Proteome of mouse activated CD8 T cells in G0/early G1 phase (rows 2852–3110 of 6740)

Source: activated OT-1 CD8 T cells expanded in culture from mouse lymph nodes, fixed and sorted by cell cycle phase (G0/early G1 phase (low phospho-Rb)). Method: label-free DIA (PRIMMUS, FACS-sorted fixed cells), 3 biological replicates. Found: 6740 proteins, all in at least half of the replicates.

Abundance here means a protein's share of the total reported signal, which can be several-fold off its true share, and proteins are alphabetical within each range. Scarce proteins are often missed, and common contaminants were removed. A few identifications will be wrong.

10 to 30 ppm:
• Abi3 – ABI gene family member 3 [Q8BYZ1]
• Actr10 – Actin-related protein 10 [Q9QZB7]
• Adar – Double-stranded RNA-specific adenosine deaminase [Q99MU3]
• Aff3 – AF4/FMR2 family member 3 [P51827]
• Agpat3 – 1-acyl-sn-glycerol-3-phosphate acyltransferase gamma [Q9D517]
• Ahcyl2 – Putative adenosylhomocysteinase 3 [Q68FL4]
• Akap12 – A-kinase anchor protein 12 [Q9WTQ5]
• Alkbh5 – RNA demethylase ALKBH5 [Q3TSG4]
• Anapc2 – Anaphase-promoting complex subunit 2 [Q8BZQ7]
• Ap1s1 – AP-1 complex subunit sigma-1A [P61967]
• Arl3 – ADP-ribosylation factor-like protein 3 [Q9WUL7]
• Asf1b – Histone chaperone ASF1B [Q9DAP7]
• Asrgl1 – Isoaspartyl peptidase/L-asparaginase [Q8C0M9]
• Atl2 – Atlastin-2 [Q6PA06]
• Auh – Methylglutaconyl-CoA hydratase, mitochondrial [Q9JLZ3]
• Aurkb – Aurora kinase B [O70126]
• Bak1 – Bcl-2 homologous antagonist/killer [O08734]
• Brcc3 – Lys-63-specific deubiquitinase BRCC36 [P46737]
• Btf3l4 – Transcription factor BTF3 homolog 4 [Q9CQH7]
• C2cd5 – C2 domain-containing protein 5 [Q7TPS5]
• Cdc42bpa – Serine/threonine-protein kinase MRCK alpha [Q3UU96]
• Cdkn2aip – CDKN2A-interacting protein [Q8BI72]
• Cenpv – Centromere protein V [Q9CXS4]
• Chmp3 – Charged multivesicular body protein 3 [Q9CQ10]
• Cit – Citron Rho-interacting kinase [P49025]
• Clasp2 – CLIP-associating protein 2 [Q8BRT1]
• Clk3 – Dual specificity protein kinase CLK3 [O35492]
• Clns1a – Methylosome subunit pICln [Q61189]
• Cmss1 – Protein CMSS1 [Q9CZT6]
• Cnot11 – CCR4-NOT transcription complex subunit 11 [Q9CWN7]
• Cnpy2 – Protein canopy homolog 2 [Q9QXT0]
• Commd5 – COMM domain-containing protein 5 [Q8R395]
• Commd7 – COMM domain-containing protein 7 [Q8BG94]
• Comtd1 – Catechol O-methyltransferase domain-containing protein 1 [Q8BIG7]
• Cops7b – COP9 signalosome complex subunit 7b [Q8BV13]
• Cstb – Cystatin-B [Q62426]
• Ctu2 – Cytoplasmic tRNA 2-thiolation protein 2 [Q3U308]
• Cwc27 – Spliceosome-associated protein CWC27 homolog [Q3TKY6]
• Cyp20a1 – Cytochrome P450 20A1 [Q8BKE6]
• Dcaf7 – DDB1- and CUL4-associated factor 7 [P61963]
• Dcaf8 – DDB1- and CUL4-associated factor 8 [Q8N7N5]
• Ddx49 – Probable ATP-dependent RNA helicase DDX49 [Q4FZF3]
• Ddx51 – ATP-dependent RNA helicase DDX51 [Q6P9R1]
• Dennd10 – DENN domain-containing protein 10 [Q9D8N2]
• Dera – Deoxyribose-phosphate aldolase [Q91YP3]
• Dhodh – Dihydroorotate dehydrogenase (quinone), mitochondrial [O35435]
• Diablo – Diablo IAP-binding mitochondrial protein [Q9JIQ3]
• Dido1 – Death-inducer obliterator 1 [Q8C9B9]
• Dip2b – Disco-interacting protein 2 homolog B [Q3UH60]
• Dlgap5 – Disks large-associated protein 5 [Q8K4R9]
• Dnajc10 – DnaJ homolog subfamily C member 10 [Q9DC23]
• Dnajc15 – DnaJ homolog subfamily C member 15 [Q78YY6]
• Dph5 – Diphthine methyl ester synthase [Q9CWQ0]
• Eml3 – Echinoderm microtubule-associated protein-like 3 [Q8VC03]
• Epsti1 – Epithelial-stromal interaction protein 1 [Q8VDI1]
• Etfdh – Electron transfer flavoprotein-ubiquinone oxidoreductase, mitochondrial [Q921G7]
• Exosc1 – Exosome complex component CSL4 [Q9DAA6]
• Exosc4 – Exosome complex component RRP41 [Q921I9]
• Eya3 – Protein phosphatase EYA3 [P97480]
• Fam114a2 – Protein FAM114A2 [Q8VE88]
• Fam3c – Protein FAM3C [Q91VU0]
• Fcho1 – F-BAR domain only protein 1 [Q8K285]
• Fgfr1op2 – FGFR1 oncogene partner 2 homolog [Q9CRA9]
• Filip1l – Filamin A-interacting protein 1-like [Q6P6L0]
• Fnbp4 – Formin-binding protein 4 [Q6ZQ03]
• Gaa – Lysosomal alpha-glucosidase [P70699]
• Gdi1 – Rab GDP dissociation inhibitor alpha [P50396]
• Gemin2 – Gem-associated protein 2 [Q9CQQ4]
• Gins1 – DNA replication complex GINS protein PSF1 [Q9CZ15]
• Gltp – Glycolipid transfer protein [Q9JL62]
• Gmip – GEM-interacting protein [Q6PGG2]
• Gmpr2 – GMP reductase 2 [Q99L27]
• Gng12 – Guanine nucleotide-binding protein G(I)/G(S)/G(O) subunit gamma-12 [Q9DAS9]
• Golga2 – Golgin subfamily A member 2 [Q921M4]
• Golga7 – Golgin subfamily A member 7 [Q91W53]
• Golm1 – Golgi membrane protein 1 [Q91XA2]
• Golph3 – Golgi phosphoprotein 3 [Q9CRA5]
• Gpaa1 – GPI-anchor transamidase component GPAA1 [Q9WTK3]
• Gpr68 – G-protein coupled receptor 68 [Q8BFQ3]
• Grap – GRB2-related adapter protein [Q9CX99]
• Gsk3a – Glycogen synthase kinase-3 alpha [Q2NL51]
• Gtf2e2 – General transcription factor IIE subunit 2 [Q9D902]
• Gzma – Granzyme A [P11032]
• Helb – DNA helicase B [Q6NVF4]
• Hexim1 – Protein HEXIM1 [Q8R409]
• Hint2 – Adenosine 5'-monophosphoramidase HINT2 [Q9D0S9]
• Hmg20a – High mobility group protein 20A [Q9DC33]
• Hmgn5 – High mobility group nucleosome-binding domain-containing protein 5 [Q9JL35]
• Hpcal1 – Hippocalcin-like protein 1 [P62748]
• Htt – Huntingtin [P42859]
• Ikbkg – NF-kappa-B essential modulator [O88522]
• Il18r1 – Interleukin-18 receptor 1 [Q61098]
• Impdh1 – Inosine-5'-monophosphate dehydrogenase 1 [P50096]
• Inpp1 – Inositol polyphosphate 1-phosphatase [P49442]
• Inpp5b – Type II inositol 1,4,5-trisphosphate 5-phosphatase [Q8K337]
• Ints2 – Integrator complex subunit 2 [Q80UK8]
• Ints6 – Integrator complex subunit 6 [Q6PCM2]
• Irf2bpl – Probable E3 ubiquitin-protein ligase IRF2BPL [Q8K3X4]
• Isg20l2 – Interferon-stimulated 20 kDa exonuclease-like 2 [Q3U1G5]
• Ist1 – IST1 homolog [Q9CX00]
• Jpt2 – Jupiter microtubule associated homolog 2 [Q6PGH2]
• Kdm5b – Lysine-specific demethylase 5B [Q80Y84]
• Kif11 – Kinesin-like protein KIF11 [Q6P9P6]
• Kifc1 – Kinesin-like protein KIFC1 [Q9QWT9]
• Knop1 – Lysine-rich nucleolar protein 1 [Q9Z2Q2]
• Kri1 – Protein KRI1 homolog [Q8VDQ9]
• Ktn1 – Kinectin [Q61595]
• Lemd3 – Inner nuclear membrane protein Man1 [Q9WU40]
• Lnpk – Endoplasmic reticulum junction formation protein lunapark [Q7TQ95]
• Lrrc57 – Leucine-rich repeat-containing protein 57 [Q9D1G5]
• Ltn1 – E3 ubiquitin-protein ligase listerin [Q6A009]
• Mad2l1bp – MAD2L1-binding protein [Q9DCX1]
• Madd – MAP kinase-activating death domain protein [Q80U28]
• Mafg – Transcription factor MafG [O54790]
• Manf – Mesencephalic astrocyte-derived neurotrophic factor [Q9CXI5]
• Mavs – Mitochondrial antiviral-signaling protein [Q8VCF0]
• Mbnl2 – Muscleblind-like protein 2 [Q8C181]
• Mcm3ap – Germinal-center associated nuclear protein [Q9WUU9]
• Mdc1 – Mediator of DNA damage checkpoint protein 1 [Q5PSV9]
• Med15 – Mediator of RNA polymerase II transcription subunit 15 [Q924H2]
• Med16 – Mediator of RNA polymerase II transcription subunit 16 [Q6PGF3]
• Mepce – 7SK snRNA methylphosphate capping enzyme [Q8K3A9]
• Mettl16 – RNA N(6)-adenosine-methyltransferase METTL16 [Q9CQG2]
• Mettl3 – N(6)-adenosine-methyltransferase catalytic subunit METTL3 [Q8C3P7]
• Mff – Mitochondrial fission factor [Q6PCP5]
• Mnat1 – CDK-activating kinase assembly factor MAT1 [P51949]
• Mrpl1 – Large ribosomal subunit protein uL1m [Q99N96]
• Mrpl13 – Large ribosomal subunit protein uL13m [Q9D1P0]
• Mrpl18 – Large ribosomal subunit protein uL18m [Q9CQL5]
• Mrpl41 – Large ribosomal subunit protein mL41 [Q9CQN7]
• Mrpl44 – Large ribosomal subunit protein mL44 [Q9CY73]
• Mrpl47 – Large ribosomal subunit protein uL29m [Q8K2Y7]
• Mrpl49 – Large ribosomal subunit protein mL49 [Q9CQ40]
• Mrps10 – Small ribosomal subunit protein uS10m [Q80ZK0]
• Mrps15 – Small ribosomal subunit protein uS15m [Q9DC71]
• Mrps17 – Small ribosomal subunit protein uS17m [Q9CQE3]
• Mrps18b – Small ribosomal subunit protein mS40 [Q99N84]
• Mrps24 – Small ribosomal subunit protein uS3m [Q9CQV5]
• Mrps31 – Small ribosomal subunit protein mS31 [Q61733]
• Mrps7 – Small ribosomal subunit protein uS7m [Q80X85]
• Msmo1 – Methylsterol monooxygenase 1 [Q9CRA4]
• Mtmr1 – Phosphatidylinositol-3-phosphate phosphatase MTMR1 [Q9Z2C4]
• Myd88 – Myeloid differentiation primary response protein MyD88 [P22366]
• Mydgf – Myeloid-derived growth factor [Q9CPT4]
• Myo1c – Unconventional myosin-Ic [Q9WTI7]
• Myo5a – Unconventional myosin-Va [Q99104]
• Napg – Gamma-soluble NSF attachment protein [Q9CWZ7]
• Naxd – ATP-dependent (S)-NAD(P)H-hydrate dehydratase [Q9CZ42]
• Nbn – Nibrin [Q9R207]
• Ncapd3 – Condensin-2 complex subunit D3 [Q6ZQK0]
• Ncor1 – Nuclear receptor corepressor 1 [Q60974]
• Ndufa12 – NADH dehydrogenase [ubiquinone] 1 alpha subcomplex subunit 12 [Q7TMF3]
• Ndufa7 – NADH dehydrogenase [ubiquinone] 1 alpha subcomplex subunit 7 [Q9Z1P6]
• Ndufaf3 – NADH dehydrogenase [ubiquinone] 1 alpha subcomplex assembly factor 3 [Q9JKL4]
• Ndufb1 – NADH dehydrogenase [ubiquinone] 1 beta subcomplex subunit 1 [P0DN34]
• Ndufb9 – NADH dehydrogenase [ubiquinone] 1 beta subcomplex subunit 9 [Q9CQJ8]
• Necap2 – Adaptin ear-binding coat-associated protein 2 [Q9D1J1]
• Nif3l1 – NIF3-like protein 1 [Q9EQ80]
• Nit2 – Omega-amidase NIT2 [Q9JHW2]
• Nom1 – Nucleolar MIF4G domain-containing protein 1 [Q3UFM5]
• Nqo1 – NAD(P)H dehydrogenase [quinone] 1 [Q64669]
• Nsd2 – Histone-lysine N-methyltransferase NSD2 [Q8BVE8]
• Ntan1 – Protein N-terminal asparagine amidohydrolase [Q64311]
• Ogfr – Opioid growth factor receptor [Q99PG2]
• Osbpl5 – Oxysterol-binding protein-related protein 5 [Q9ER64]
• Pcyt1a – Choline-phosphate cytidylyltransferase A [P49586]
• Pdcd2 – Programmed cell death protein 2 [P46718]
• Pdxk – Pyridoxal kinase [Q8K183]
• Pigu – GPI-anchor transamidase component PIGU [Q8K358]
• Pkn2 – Serine/threonine-protein kinase N2 [Q8BWW9]
• Pmvk – Phosphomevalonate kinase [Q9D1G2]
• Polr1g – DNA-directed RNA polymerase I subunit RPA34 [Q76KJ5]
• Polr2h – DNA-directed RNA polymerases I, II, and III subunit RPABC3 [Q923G2]
• Polr2i – DNA-directed RNA polymerase II subunit RPB9 [P60898]
• Ppig – Peptidyl-prolyl cis-trans isomerase G [A2AR02]
• Ppip5k2 – Inositol hexakisphosphate and diphosphoinositol-pentakisphosphate kinase 2 [Q6ZQB6]
• Prag1 – Inactive tyrosine-protein kinase PRAG1 [Q571I4]
• Prkca – Protein kinase C alpha type [P20444]
• Prr14 – Proline-rich protein 14 [Q7TPN9]
• Psd4 – PH and SEC7 domain-containing protein 4 [Q8BLR5]
• Psen1 – Presenilin-1 [P49769]
• Psmg3 – Proteasome assembly chaperone 3 [Q9CZH3]
• Ptpn11 – Tyrosine-protein phosphatase non-receptor type 11 [P35235]
• Pus10 – tRNA pseudouridine synthase Pus10 [Q9D3U0]
• Pxn – Paxillin [Q8VI36]
• Q3U6N9 – UPF0488 protein C8orf33 homolog
• Q8K039 – Uncharacterized protein KIAA1143 homolog
• Rab3gap2 – Rab3 GTPase-activating protein non-catalytic subunit [Q8BMG7]
• Rabep2 – Rab GTPase-binding effector protein 2 [Q91WG2]
• Rabl6 – Rab-like protein 6 [Q5U3K5]
• Rad51ap1 – RAD51-associated protein 1 [Q8C551]
• Rap2b – Ras-related protein Rap-2b [P61226]
• Reep4 – Receptor expression-enhancing protein 4 [Q8K072]
• Rel – Proto-oncogene c-Rel [P15307]
• Reps1 – RalBP1-associated Eps domain-containing protein 1 [O54916]
• Retreg3 – Reticulophagy regulator 3 [Q9CQV4]
• Riok1 – Serine/threonine-protein kinase RIO1 [Q922Q2]
• Rnaseh2c – Ribonuclease H2 subunit C [Q9CQ18]
• Rock1 – Rho-associated protein kinase 1 [P70335]
• Rps6ka5 – Ribosomal protein S6 kinase alpha-5 [Q8C050]
• Rraga – Ras-related GTP-binding protein A [Q80X95]
• Scamp2 – Secretory carrier-associated membrane protein 2 [Q9ERN0]
• Scyl2 – SCY1-like protein 2 [Q8CFE4]
• Sec23a – Protein transport protein Sec23A [Q01405]
• Sh2d3c – SH2 domain-containing protein 3C [Q9QZS8]
• Sh3glb1 – Endophilin-B1 [Q9JK48]
• Sh3glb2 – Endophilin-B2 [Q8R3V5]
• Sla2 – Src-like-adapter 2 [Q8R4L0]
• Slc25a20 – Mitochondrial carnitine/acylcarnitine carrier protein [Q9Z2Z6]
• Slc44a2 – Choline transporter-like protein 2 [Q8BY89]
• Slirp – SRA stem-loop-interacting RNA-binding protein, mitochondrial [Q9D8T7]
• Smap1 – Stromal membrane-associated protein 1 [Q91VZ6]
• Smpd4 – Sphingomyelin phosphodiesterase 4 [Q6ZPR5]
• Snapin – SNARE-associated protein Snapin [Q9Z266]
• Srbd1 – S1 RNA-binding domain-containing protein 1 [Q497V5]
• Srsf4 – Serine/arginine-rich splicing factor 4 [Q8VE97]
• Ss18 – Protein SSXT [Q62280]
• Stn1 – CST complex subunit STN1 [Q8K2X3]
• Sugp1 – SURP and G-patch domain-containing protein 1 [Q8CH02]
• Surf2 – Surfeit locus protein 2 [P09926]
• Taf5 – Transcription initiation factor TFIID subunit 5 [Q8C092]
• Tamm41 – Phosphatidate cytidylyltransferase, mitochondrial [Q3TUH1]
• Tbc1d17 – TBC1 domain family member 17 [Q8BYH7]
• Tbcc – Tubulin-specific chaperone C [Q8VCN9]
• Tia1 – Cytotoxic granule associated RNA binding protein TIA1 [P52912]
• Timeless – Protein timeless homolog [Q9R1X4]
• Timm8a1 – Mitochondrial import inner membrane translocase subunit Tim8 A [Q9WVA2]
• Timm8b – Mitochondrial import inner membrane translocase subunit Tim8 B [P62077]
• Tkfc – Triokinase/FMN cyclase [Q8VC30]
• Tma16 – Translation machinery-associated protein 16 [Q9CR02]
• Tmx4 – Thioredoxin-related transmembrane protein 4 [Q8C0L0]
• Tpp1 – Tripeptidyl-peptidase 1 [O89023]
• Traf3ip3 – TRAF3-interacting JNK-activating modulator [Q8C0G2]
• Trim32 – E3 ubiquitin-protein ligase TRIM32 [Q8CH72]
• Tssc4 – U5 small nuclear ribonucleoprotein TSSC4 [Q9JHE7]
• Ttc27 – Tetratricopeptide repeat protein 27 [Q8CD92]
• Ttc39b – Tetratricopeptide repeat protein 39B [Q8BYY4]
• Tubgcp2 – Gamma-tubulin complex component 2 [Q921G8]
• Tubgcp4 – Gamma-tubulin complex component 4 [Q9D4F8]
• Ube2z – Ubiquitin-conjugating enzyme E2 Z [Q3UE37]
• Ube4b – Ubiquitin conjugation factor E4 B [Q9ES00]
• Ubqln1 – Ubiquilin-1 [Q8R317]
• Ubr7 – Putative E3 ubiquitin-protein ligase UBR7 [Q8BU04]
• Urb1 – Nucleolar pre-ribosomal-associated protein 1 [Q571H0]
• Usp24 – Ubiquitin carboxyl-terminal hydrolase 24 [B1AY13]
• Usp25 – Ubiquitin carboxyl-terminal hydrolase 25 [P57080]
• Usp3 – Ubiquitin carboxyl-terminal hydrolase 3 [Q91W36]
• Virma – Protein virilizer homolog [A2AIV2]
• Vps45 – Vacuolar protein sorting-associated protein 45 [P97390]
• Wdr4 – tRNA (guanine-N(7)-)-methyltransferase non-catalytic subunit WDR4 [Q9EP82]
• Wdr55 – WD repeat-containing protein 55 [Q9CX97]
• Wdr62 – WD repeat-containing protein 62 [Q3U3T8]
• Wtap – Pre-mRNA-splicing regulator WTAP [Q9ER69]
• Ylpm1 – YLP motif-containing protein 1 [Q9R0I7]
• Ythdc2 – 3'-5' RNA helicase YTHDC2 [B2RR83]
• Zc3h13 – Zinc finger CCCH domain-containing protein 13 [E9Q784]
• Zc3h4 – Zinc finger CCCH domain-containing protein 4 [Q6ZPZ3]
• Zfand6 – AN1-type zinc finger protein 6 [Q9DCH6]
• Zng1 – Zinc-regulated GTPase metalloprotein activator 1 [Q8VEH6]